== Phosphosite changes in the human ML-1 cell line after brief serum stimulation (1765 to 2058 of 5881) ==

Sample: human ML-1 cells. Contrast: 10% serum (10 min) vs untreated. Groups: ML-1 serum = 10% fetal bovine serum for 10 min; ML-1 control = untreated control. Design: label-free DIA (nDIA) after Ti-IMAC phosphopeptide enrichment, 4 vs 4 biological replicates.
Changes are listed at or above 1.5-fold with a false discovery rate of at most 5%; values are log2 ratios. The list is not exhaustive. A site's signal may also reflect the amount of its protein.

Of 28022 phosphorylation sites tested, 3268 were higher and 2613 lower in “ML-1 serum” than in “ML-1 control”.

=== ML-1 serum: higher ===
gene	site	protein id	log2 ratio	same direction in
DDRGK1	S150	Q96HY6	+2.7	4/4
SETX	S1663	Q7Z333	+2.7	4/4
CDC27	S364	P30260	+2.7	4/4
ZMYM3	S1045	Q14202	+2.7	4/4
FARP1	S514	Q9Y4F1	+2.7	4/4
MAP4K4	S602	O95819	+2.7	4/4
MPRIP	S540	Q6WCQ1	+2.7	4/4
AKAP12	S286	Q02952	+2.7	4/4
AHNAK	S332	Q09666	+2.7	4/4
FKBP15	S1053	Q5T1M5	+2.7	4/4
PKN2	S19	Q16513	+2.7	4/4
NCOR1	S70	O75376	+2.7	4/4
ARHGEF7	S594	Q14155	+2.7	4/4
KIAA1217	S1551	Q5T5P2	+2.7	4/4
NUP214	S631	P35658	+2.7	4/4
TCEAL4	S13	Q96EI5	+2.7	4/4
TSC2	S1254	P49815	+2.7	4/4
DISP2	S1190	A7MBM2	+2.7	4/4
IFI16	T435	Q16666	+2.7	4/4
ZFC3H1	S42	O60293	+2.7	4/4
ADCY9	S1257	O60503	+2.7	4/4
PLEKHG3	S1081	A1L390	+2.7	4/4
OSBPL10	S209	Q9BXB5	+2.7	4/4
DNAJB2	S168	P25686	+2.7	4/4
TJP1	S1180	Q07157	+2.7	4/4
AHNAK2	S4634	Q8IVF2	+2.7	4/4
PRRC2C	S799	Q9Y520	+2.7	4/4
UBAP1	S207	Q9NZ09	+2.7	4/4
AFDN	S1799	P55196	+2.7	4/4
MIDEAS	T628	Q6PJG2	+2.7	4/4
ZNF800	S317	Q2TB10	+2.7	4/4
KIF18B	S633	Q86Y91	+2.6	4/4
LARP1	S584	Q6PKG0	+2.6	4/4
RANBP3	S156	Q9H6Z4	+2.6	4/4
RIF1	T1047	Q5UIP0	+2.6	4/4
DAB2IP	S1031	Q5VWQ8	+2.6	4/4
C1orf226	S30	A1L170	+2.6	4/4
DPYSL3	S568	Q14195	+2.6	4/4
PPFIA1	S773	Q13136	+2.6	4/4
NHSL2	S899	Q5HYW2	+2.6	4/4
USP54	S1420	Q70EL1	+2.6	4/4
DIDO1	S1522	Q9BTC0	+2.6	4/4
ZMYND8	T760	Q9ULU4	+2.6	4/4
GLI2	S1011	P10070	+2.6	4/4
OGFR	S403	Q9NZT2	+2.6	4/4
CIZ1	T567	Q9ULV3	+2.6	4/4
YTHDF2	S39	Q9Y5A9	+2.6	4/4
DDX20	S500	Q9UHI6	+2.6	4/4
PHLDB2	S563	Q86SQ0	+2.6	4/4
KLC3	S495	Q6P597	+2.6	4/4
CRTC2	S136	Q53ET0	+2.6	4/4
GTF2I	T705	P78347	+2.6	4/4
IWS1	S720	Q96ST2	+2.6	4/4
NHSL1	T1392	Q5SYE7	+2.6	4/4
SIPA1L1	S288	O43166	+2.6	4/4
ATXN7L3	T339	Q14CW9	+2.6	4/4
SHANK3	S1240	Q9BYB0	+2.6	4/4
PRKD1	S910	Q15139	+2.6	4/4
PRKD3	S539	O94806	+2.6	4/4
CABIN1	S1803	Q9Y6J0	+2.6	4/4
PTPN13	T1464	Q12923	+2.6	4/4
HUWE1	T2554	Q7Z6Z7	+2.6	4/4
SND1	S785	Q7KZF4	+2.6	4/4
PCBP4	S372	P57723	+2.6	4/4
FRMD6	S522	Q96NE9	+2.6	4/4
NKX2-1	S23	P43699	+2.6	4/4
ATXN1L	S366	P0C7T5	+2.6	4/4
DYNC1LI1	S414	Q9Y6G9	+2.6	4/4
IBTK	Y996	Q9P2D0	+2.6	4/4
CCDC12	S149	Q8WUD4	+2.6	4/4
EIF2A	S526	Q9BY44	+2.6	4/4
RAPH1	T60	Q70E73	+2.6	4/4
RAB14	S195	P61106	+2.6	4/4
ARID1A	S607	O14497	+2.6	4/4
FBLIM1	T51	Q8WUP2	+2.6	4/4
PLEKHA4	S675	Q9H4M7	+2.6	4/4
CBLB	S484	Q13191	+2.6	4/4
ANKS1A	S652	Q92625	+2.6	4/4
DLC1	S566	Q96QB1	+2.6	4/4
ITPKB	S120	P27987	+2.6	4/4
APBA2	S11	Q99767	+2.6	4/4
PRR12	S176	Q9ULL5	+2.6	4/4
ARAF	S600	P10398	+2.5	4/4
DOT1L	S1349	Q8TEK3	+2.5	4/4
DMTN	S105	Q08495	+2.5	4/4
RALGAPA2	T715	Q2PPJ7	+2.5	4/4
RGL3	S591	Q3MIN7	+2.5	4/4
PLPP6	S26	Q8IY26	+2.5	4/4
IER3	T18	P46695	+2.5	4/4
RELCH	S439	Q9P260	+2.5	4/4
FRS2	S316	Q8WU20	+2.5	4/4
MBD5	S246	Q9P267	+2.5	4/4
MELK	S336	Q14680	+2.5	4/4
SPECC1L	S277	Q69YQ0	+2.5	4/4
MAP1B	S1520	P46821	+2.5	4/4
SHROOM3	S540	Q8TF72	+2.5	4/4
RETREG2	S402	Q8NC44	+2.5	4/4
OSBPL9	S3	Q96SU4	+2.5	4/4
ARFIP2	S260	P53365	+2.5	4/4
MAP3K5	S955	Q99683	+2.5	4/4
EZR	S539	P15311	+2.5	4/4
ARFGAP2	S334	Q8N6H7	+2.5	4/4
NAB1	S395	Q13506	+2.5	4/4
PPP1R13L	S183	Q8WUF5	+2.5	4/4
SENP6	S221	Q9GZR1	+2.5	4/4
SLC4A4	S86	Q9Y6R1	+2.5	4/4
DOCK7	S964	Q96N67	+2.5	4/4
FAM13C	S238	Q8NE31	+2.5	4/4
PEAK1	T860	Q9H792	+2.5	4/4
NSD2	S407	O96028	+2.5	4/4
ADNP	S409	Q9H2P0	+2.5	4/4
RPS6KA1	S369	Q15418	+2.5	4/4
FAM168B	Y188	A1KXE4	+2.5	4/4
PACSIN2	S313	Q9UNF0	+2.5	4/4
EGFR	S1039	P00533	+2.5	4/4
VWA5A	S634	O00534	+2.5	4/4
NUP214	S1023	P35658	+2.5	4/4
ENO2	T191	P09104	+2.5	4/4
NHSL3	T139	Q9P206	+2.5	4/4
NKX2-1	S18	P43699	+2.5	4/4
KGD4	S90	P82909	+2.5	4/4
DPYSL3	S536	Q14195	+2.5	4/4
SPNS1	T24	Q9H2V7	+2.5	4/4
PPP1R13L	S187	Q8WUF5	+2.5	4/4
TSPYL1	S142	Q9H0U9	+2.5	4/4
SLC12A2	S77	P55011	+2.5	4/4
ZNF687	T137	Q8N1G0	+2.5	4/4
SCFD1	S504	Q8WVM8	+2.5	4/4
MYH9	S728	P35579	+2.5	4/4
TOP2B	S1441	Q02880	+2.5	4/4
SLC1A5	S491	Q15758	+2.5	4/4
TJP1	Y1195	Q07157	+2.5	4/4
NEK9	T333	Q8TD19	+2.4	4/4
CDC25C	T48	P30307	+2.4	4/4
NEK1	S299	Q96PY6	+2.4	4/4
ARFIP1	S36	P53367	+2.4	4/4
RAI1	S1064	Q7Z5J4	+2.4	4/4
MAPK14	T180	Q16539	+2.4	4/4
TACC3	T590	Q9Y6A5	+2.4	4/4
PARP4	S1186	Q9UKK3	+2.4	4/4
ARHGEF11	S14	O15085	+2.4	4/4
MRTFA	S6	Q969V6	+2.4	4/4
MAPKAPK2	T222	P49137	+2.4	4/4
ZYX	S240	Q15942	+2.4	4/4
VEZF1	S518	Q14119	+2.4	4/4
EIF4ENIF1	S342	Q9NRA8	+2.4	4/4
SPTAN1	S1226	Q13813	+2.4	4/4

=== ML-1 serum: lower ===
gene	site	accession	log2 ratio	same direction in
DBNL	S146	Q9UJU6	-2.3	4/4
CDC42EP4	T37	Q9H3Q1	-2.3	4/4
F2R	S406	P25116	-2.3	4/4
ZBTB33	T251	Q86T24	-2.3	4/4
TJP1	S1462	Q07157	-2.3	4/4
ANKRD11	S834	Q6UB99	-2.3	4/4
UNK	S378	Q9C0B0	-2.3	4/4
SYNJ1	S1345	O43426	-2.3	4/4
CAMSAP2	T426	Q08AD1	-2.3	4/4
POM121C	S190	A8CG34	-2.3	4/4
PCDHGC3	S766	Q9UN70	-2.3	4/4
PCDHGC3	S769	Q9UN70	-2.3	4/4
IGF2BP2	S11	Q9Y6M1	-2.3	4/4
SLC2A11	S487	Q9BYW1	-2.3	4/4
NHSL3	S333	Q9P206	-2.3	4/4
ARHGEF40	T1074	Q8TER5	-2.3	4/4
LARP1B	S673	Q659C4	-2.3	4/4
CDK12	T648	Q9NYV4	-2.3	4/4
ANKHD1	T1538	Q8IWZ3	-2.3	4/4
SHC3	S474	Q92529	-2.3	4/4
ZC3H13	S370	Q5T200	-2.3	4/4
KIF13A	S1454	Q9H1H9	-2.3	4/4
TBC1D1	S614	Q86TI0	-2.2	4/4
PLCB1	S417	Q9NQ66	-2.2	4/4
PRP4K	S427	Q13523	-2.2	4/4
ARHGEF11	S1478	O15085	-2.2	4/4
ARHGAP29	S1134	Q52LW3	-2.2	4/4
UBQLN1	S181	Q9UMX0	-2.2	4/4
LSR	S643	Q86X29	-2.2	4/4
LSR	S646	Q86X29	-2.2	4/4
ADD1	S532	P35611	-2.2	4/4
NUP153	S687	P49790	-2.2	4/4
SLC9A1	T603	P19634	-2.2	4/4
MYO18A	S74	Q92614	-2.2	4/4
XAF1	S268	Q6GPH4	-2.2	4/4
RASAL2	S739	Q9UJF2	-2.2	4/4
SEPTIN9	S111	Q9UHD8	-2.2	4/4
SAMD14	S130	Q8IZD0	-2.2	4/4
ARHGEF26	T370	Q96DR7	-2.2	4/4
LRRC45	S661	Q96CN5	-2.2	4/4
HIVEP2	S771	P31629	-2.2	4/4
BDP1	S2471	A6H8Y1	-2.2	4/4
USP32	S1372	Q8NFA0	-2.2	4/4
TMEM94	S473	Q12767	-2.2	4/4
EIF4G2	S454	P78344	-2.2	4/4
ASAP1	S766	Q9ULH1	-2.2	4/4
LATS1	S37	O95835	-2.2	4/4
POC5	S105	Q8NA72	-2.2	4/4
DENND1A	S523	Q8TEH3	-2.2	4/4
SH3BP5L	T13	Q7L8J4	-2.2	4/4
UIMC1	S463	Q96RL1	-2.2	4/4
MACO1	S305	Q8N5G2	-2.2	4/4
PARD3B	S710	Q8TEW8	-2.2	4/4
CACNA1H	T751	O95180	-2.2	4/4
NOTCH3	S2032	Q9UM47	-2.2	4/4
EFHD2	S183	Q96C19	-2.2	4/4
EMSY	S818	Q7Z589	-2.2	4/4
RC3H2	S983	Q9HBD1	-2.2	4/4
SIK3	T1217	Q9Y2K2	-2.2	4/4
DENND4C	S996	Q5VZ89	-2.2	4/4
GGT7	S83	Q9UJ14	-2.2	4/4
PPFIA3	S668	O75145	-2.2	4/4
INTS1	S1395	Q8N201	-2.2	4/4
ASAP1	S1128	Q9ULH1	-2.2	4/4
SCRN1	S248	Q12765	-2.2	4/4
NHS	S1046	Q6T4R5	-2.2	4/4
INPP5F	S1069	Q9Y2H2	-2.2	4/4
SIK3	S620	Q9Y2K2	-2.2	4/4
NES	S398	P48681	-2.2	4/4
WDR46	S41	O15213	-2.1	4/4
PCDHGC3	S784	Q9UN70	-2.1	4/4
SHROOM2	S177	Q13796	-2.1	4/4
SNCA	T81	P37840	-2.1	4/4
USP11	S952	P51784	-2.1	4/4
CLCN3	S745	P51790	-2.1	4/4
KIF26B	S1132	Q2KJY2	-2.1	4/4
KIF26B	T1126	Q2KJY2	-2.1	4/4
MAP7	S335	Q14244	-2.1	4/4
UBE4B	T64	O95155	-2.1	4/4
ZNF638	S366	Q14966	-2.1	4/4
SLC4A7	S1176	Q9Y6M7	-2.1	4/4
CACNA1H	S2231	O95180	-2.1	4/4
PDS5B	S1139	Q9NTI5	-2.1	4/4
PTPRK	S856	Q15262	-2.1	4/4
ABCC5	T41	O15440	-2.1	4/4
TMEM200B	S260	Q69YZ2	-2.1	4/4
REPS1	S540	Q96D71	-2.1	4/4
MISP	S394	Q8IVT2	-2.1	4/4
PCDHGA12	S784	O60330	-2.1	4/4
DENND4C	S1061	Q5VZ89	-2.1	4/4
ITSN2	S110	Q9NZM3	-2.1	4/4
SH3PXD2B	S142	A1X283	-2.1	4/4
MTCL1	S196	Q9Y4B5	-2.1	4/4
FRS2	S365	Q8WU20	-2.1	4/4
CRYBG3	S2277	Q68DQ2	-2.1	4/4
CRYBG3	S2272	Q68DQ2	-2.1	4/4
DENND6B	T7	Q8NEG7	-2.1	4/4
DLGAP1	S419	O14490	-2.1	4/4
NBEAL1	S734	Q6ZS30	-2.1	4/4
KIF20B	S1715	Q96Q89	-2.1	4/4
PKP4	Y1168	Q99569	-2.1	4/4
PARP14	S444	Q460N5	-2.1	4/4
JCAD	S1317	Q9P266	-2.1	4/4
EVPL	S1916	Q92817	-2.1	4/4
PABIR1	S173	Q96E09	-2.1	4/4
ABCC4	S668	O15439	-2.1	4/4
CCDC157	S175	Q569K6	-2.1	4/4
CREB3L2	S249	Q70SY1	-2.1	4/4
GLS	T267	O94925	-2.1	4/4
MARK1	S475	Q9P0L2	-2.1	4/4
RANBP2	S2628	P49792	-2.1	4/4
MAST2	S1364	Q6P0Q8	-2.1	4/4
MISP	T377	Q8IVT2	-2.1	4/4
SPAG9	S143	O60271	-2.1	4/4
INO80B	S132	Q9C086	-2.1	4/4
C15orf39	S467	Q6ZRI6	-2.1	4/4
APBB1	S699	O00213	-2.0	4/4
EIF4E2	T68	O60573	-2.0	4/4
STIP1	S16	P31948	-2.0	4/4
PPP1CA	S177	P62136	-2.0	4/4
AKAP6	S1335	Q13023	-2.0	4/4
MYO18A	S51	Q92614	-2.0	4/4
MYO18A	S52	Q92614	-2.0	4/4
HDAC5	S1108	Q9UQL6	-2.0	4/4
ATG16L1	S278	Q676U5	-2.0	4/4
PDLIM4	S87	P50479	-2.0	4/4
AHNAK2	S693	Q8IVF2	-2.0	4/4
ZNF428	S99	Q96B54	-2.0	4/4
ZKSCAN5	S335	Q9Y2L8	-2.0	4/4
AKAP11	S456	Q9UKA4	-2.0	4/4
PEAK1	Y1107	Q9H792	-2.0	4/4
KIAA1217	S1250	Q5T5P2	-2.0	4/4
ARHGAP23	S351	Q9P227	-2.0	4/4
CPEB2	S89	Q7Z5Q1	-2.0	4/4
MAP4K4	S830	O95819	-2.0	4/4
RRP1B	T728	Q14684	-2.0	4/4
CKAP2L	T742	Q8IYA6	-2.0	4/4
MARK1	S590	Q9P0L2	-2.0	4/4
BCL11B	S398	Q9C0K0	-2.0	4/4
MNAT1	S279	P51948	-2.0	4/4
PCLO	S3628	Q9Y6V0	-2.0	4/4
ABL1	T823	P00519	-2.0	4/4
TMEM237	S97	Q96Q45	-2.0	4/4
PHLDB2	S73	Q86SQ0	-2.0	4/4
XPC	T169	Q01831	-2.0	4/4
HCN2	S754	Q9UL51	-2.0	4/4
AHSA1	S172	O95433	-2.0	4/4